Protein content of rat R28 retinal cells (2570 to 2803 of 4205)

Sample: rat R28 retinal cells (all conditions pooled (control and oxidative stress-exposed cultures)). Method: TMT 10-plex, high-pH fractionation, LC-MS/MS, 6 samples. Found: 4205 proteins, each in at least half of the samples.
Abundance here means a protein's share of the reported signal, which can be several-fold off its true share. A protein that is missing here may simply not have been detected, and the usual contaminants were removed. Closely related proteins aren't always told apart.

2570. Tk1	47 ppm
2571. Rai1	47 ppm
2572. Ezh2	47 ppm
2573. Arhgap1	47 ppm
2574. Jam3	47 ppm
2575. Sirt1	47 ppm
2576. Rab8b	47 ppm
2577. Epha2	47 ppm
2578. Suds3	47 ppm
2579. Arih1	47 ppm
2580. Kank2	47 ppm
2581. Exosc2	47 ppm
2582. Nup43	47 ppm
2583. Eef1e1	47 ppm
2584. Cmpk1	47 ppm
2585. Coq3	47 ppm
2586. Trio	47 ppm
2587. Ccnt1	47 ppm
2588. Fndc3a	47 ppm
2589. Ppil1	46 ppm
2590. Hs2st1	46 ppm
2591. Arfrp1	46 ppm
2592. Fam76b	46 ppm
2593. RGD1310712	46 ppm
2594. Tmem194	46 ppm
2595. Tex10	46 ppm
2596. RGD1309995	46 ppm
2597. Npc1	46 ppm
2598. Atf2	46 ppm
2599. Clstn1	46 ppm
2600. Man2b2	46 ppm
2601. Ublcp1	46 ppm
2602. Ccnk	46 ppm
2603. Polr2c	46 ppm
2604. Phf10	46 ppm
2605. Uck2	46 ppm
2606. Baiap2l1	46 ppm
2607. Snrnp27	46 ppm
2608. Smad4	46 ppm
2609. Hells	46 ppm
2610. Glb1l	46 ppm
2611. Ccdc58	46 ppm
2612. LOC100911550	46 ppm
2613. Slc1a4	46 ppm
2614. Adgrl2	45 ppm
2615. Eps15l1	45 ppm
2616. Wiz	45 ppm
2617. Zhx1	45 ppm
2618. Polb	45 ppm
2619. Ostm1	45 ppm
2620. Phip	45 ppm
2621. Cpne2	45 ppm
2622. Hint2	45 ppm
2623. Lgmn	45 ppm
2624. LOC100360846	45 ppm
2625. Pam	45 ppm
2626. Epc2	45 ppm
2627. LOC100911683	45 ppm
2628. ENSRNOG00000068565	45 ppm
2629. Eri1	45 ppm
2630. Lgals3bp	45 ppm
2631. Ap3m1	45 ppm
2632. Man1b1	45 ppm
2633. Pram1	45 ppm
2634. Taok3	45 ppm
2635. A0A1L1WKF1 (Translation initiation factor eIF-2B subunit alpha)	45 ppm
2636. Cluh	45 ppm
2637. Ciz1	44 ppm
2638. Sars2	44 ppm
2639. Soat1	44 ppm
2640. Myo18b	44 ppm
2641. Kmt2d	44 ppm
2642. Rbm42	44 ppm
2643. Hmgn5	44 ppm
2644. Nktr	44 ppm
2645. Timm21	44 ppm
2646. Med13	44 ppm
2647. Inpp5k	44 ppm
2648. Pdzd8	44 ppm
2649. Csnk1g3	44 ppm
2650. Gpam	44 ppm
2651. Ergic2	44 ppm
2652. Ufsp2	44 ppm
2653. Trmt1	44 ppm
2654. Pcdhgb8	44 ppm
2655. Ddx54	44 ppm
2656. Nf2	44 ppm
2657. Cog3	44 ppm
2658. Srsf10	44 ppm
2659. Vps53	44 ppm
2660. Gnaq	44 ppm
2661. Psma5	44 ppm
2662. Actr6	44 ppm
2663. Stk4	44 ppm
2664. Eral1	43 ppm
2665. Otud4	43 ppm
2666. Uchl5	43 ppm
2667. Pigo	43 ppm
2668. Utp18	43 ppm
2669. Selenof	43 ppm
2670. Capn5	43 ppm
2671. Ppm1b	43 ppm
2672. RT1-A2	43 ppm
2673. Unc45a	43 ppm
2674. Pvrl2	43 ppm
2675. Fkbp15	43 ppm
2676. RGD1307830	43 ppm
2677. Ass1	43 ppm
2678. Nsfl1c	43 ppm
2679. Ascc3	43 ppm
2680. Nedd1	43 ppm
2681. Nol9	43 ppm
2682. Pbdc1	43 ppm
2683. Shcbp1	43 ppm
2684. Chmp2a	43 ppm
2685. Cmtr1	43 ppm
2686. Ppp1r7	43 ppm
2687. Gsk3a	42 ppm
2688. Gstm1	42 ppm
2689. Reck	42 ppm
2690. Utp11l	42 ppm
2691. Ints11	42 ppm
2692. Orc5	42 ppm
2693. Tbp	42 ppm
2694. Smad5	42 ppm
2695. Rnmtl1	42 ppm
2696. Exoc3	42 ppm
2697. Pus1	42 ppm
2698. Nelfcd	42 ppm
2699. Pcf11	42 ppm
2700. Txlng	42 ppm
2701. TFG	42 ppm
2702. Mapk3	42 ppm
2703. Pycr1	42 ppm
2704. Mrpl22	42 ppm
2705. Hdac6	42 ppm
2706. Acox3	42 ppm
2707. Krr1	42 ppm
2708. Mtif3	42 ppm
2709. Arf6	42 ppm
2710. Slu7	42 ppm
2711. Tiprl	42 ppm
2712. Twf2	42 ppm
2713. Leng8	42 ppm
2714. LOC100910540	42 ppm
2715. Q62913 (CD44 antigen)	41 ppm
2716. Csk	41 ppm
2717. Nol10	41 ppm
2718. AABR07018058.1	41 ppm
2719. Larp4b	41 ppm
2720. Rap1gds1	41 ppm
2721. Mark3	41 ppm
2722. Vangl1	41 ppm
2723. Tor1b	41 ppm
2724. Mrpl48	41 ppm
2725. Tpd52	41 ppm
2726. Sort1	41 ppm
2727. Swap70	41 ppm
2728. Cox5a	41 ppm
2729. Pars2	41 ppm
2730. Get4	41 ppm
2731. Elac2	41 ppm
2732. Snx9	41 ppm
2733. Tmem65	41 ppm
2734. Thumpd3	41 ppm
2735. Rock1	41 ppm
2736. Nsun4	41 ppm
2737. Rabggtb	41 ppm
2738. Ppox	41 ppm
2739. RGD1562948	41 ppm
2740. Aldh1l2	41 ppm
2741. Oas1a	41 ppm
2742. LOC100912604	41 ppm
2743. Rpf1	40 ppm
2744. Anapc1	40 ppm
2745. Tmem245	40 ppm
2746. Septin10	40 ppm
2747. Hs1bp3	40 ppm
2748. Mettl16	40 ppm
2749. Exoc5	40 ppm
2750. Tmem201	40 ppm
2751. Rab23	40 ppm
2752. Mrps18a	40 ppm
2753. Vti1b	40 ppm
2754. Pgp	40 ppm
2755. Pcnp	40 ppm
2756. Gldc	40 ppm
2757. Ptdss1	40 ppm
2758. Mtch1	40 ppm
2759. Scamp2	40 ppm
2760. TSN3	40 ppm
2761. Rabac1	40 ppm
2762. Slc12a6	40 ppm
2763. Gapvd1	40 ppm
2764. Slbp	40 ppm
2765. Fmnl3	40 ppm
2766. Ccnh	40 ppm
2767. Dsg2	40 ppm
2768. Grb2	40 ppm
2769. myo9b	39 ppm
2770. Naga	39 ppm
2771. Cobll1	39 ppm
2772. Aff4	39 ppm
2773. Rnf167	39 ppm
2774. Nt5c3a	39 ppm
2775. Wdr92	39 ppm
2776. Iscu	39 ppm
2777. Wdfy1	39 ppm
2778. Rrp36	39 ppm
2779. Pold3	39 ppm
2780. Fam98b	39 ppm
2781. Zfp41	39 ppm
2782. Hdhd2	39 ppm
2783. P4htm	39 ppm
2784. Imp4	39 ppm
2785. Cnpy4	39 ppm
2786. Tmem63a	39 ppm
2787. Zdhhc13	39 ppm
2788. Pwp2	39 ppm
2789. Dmd	39 ppm
2790. Trove2	39 ppm
2791. Ddx20	39 ppm
2792. Rbmx2	39 ppm
2793. Mpdz	39 ppm
2794. Uqcr10	39 ppm
2795. Papss2	38 ppm
2796. Met	38 ppm
2797. Raf1	38 ppm
2798. Rbmx	38 ppm
2799. Pkn1	38 ppm
2800. Epn2	38 ppm
2801. Lrch1	38 ppm
2802. Heatr1	38 ppm
2803. Cfdp1	38 ppm